== algn-9 Alpha-1,2-mannosyltransferase algn-9 in Caenorhabditis elegans ==

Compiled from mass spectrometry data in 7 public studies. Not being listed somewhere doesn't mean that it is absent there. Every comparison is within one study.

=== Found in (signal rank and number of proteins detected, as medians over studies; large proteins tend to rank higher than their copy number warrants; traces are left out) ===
  whole body  no. 2300 of 5800 (2 studies, 1800 to 2800)
  young adult  no. 2700 of 5200 (2 studies, 2500 to 3000)
  whole organism  no. 3000 of 5300 (1 study)
  L4 larva  no. 3700 of 6000 (1 study)

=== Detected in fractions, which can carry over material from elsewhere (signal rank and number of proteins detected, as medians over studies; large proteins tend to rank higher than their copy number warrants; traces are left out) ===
  L4 larva, mitochondria  no. 1300 of 5900 (1 study)

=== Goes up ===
  insoluble protein aggregates from Caenorhabditis elegans; day 6 vs day 0, wild type: 1.6-fold (n=3)

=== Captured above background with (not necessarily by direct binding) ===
  streptavidin pull-downs of biotinylated proteins from whole L4/young adult Caenorhabditis elegans MP3 strain; SUTU-7::TurboID pull-down in maco-1 mutant vs SEC-61.B TurboID control: 4-fold (n=3)